# FAM114A1 (Uncharacterized protein) in Gallus gallus

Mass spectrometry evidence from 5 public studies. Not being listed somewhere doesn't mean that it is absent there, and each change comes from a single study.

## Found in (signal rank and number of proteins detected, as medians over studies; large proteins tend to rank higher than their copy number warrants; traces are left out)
- skeletal muscle | no. 490 of 1000 (1 study)
- chondrogenic micromass culture | no. 1500 of 5900 (1 study)
- embryonic fibroblasts | no. 1400 of 2300 (1 study)
- bursa of Fabricius (Gallus gallus with Reticuloendotheliosis virus) | no. 2600 of 5600 (1 study)
- liver | no. 3300 of 5300 (1 study)